# PDLIM4 PDZ and LIM domain protein 4, Gallus gallus [Q9PW72]

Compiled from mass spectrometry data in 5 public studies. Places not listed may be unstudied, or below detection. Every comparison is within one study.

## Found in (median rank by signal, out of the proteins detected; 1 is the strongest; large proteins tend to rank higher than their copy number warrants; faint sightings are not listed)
bursa of Fabricius (Gallus gallus with Reticuloendotheliosis virus): #1400 of 5600 (1 study)
embryonic fibroblasts: #940 of 2300 (1 study)
chondrogenic micromass culture: #2100 of 5900 (1 study)
midbrain: #2400 of 5800 (1 study)
brain: #3600 of 6300 (1 study)

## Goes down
day 6 vs day 1 of chondrogenic culture [chondrogenic micromass cultures from chicken embryonic limb bud chondroprogenitor cells]: 7× (n=3)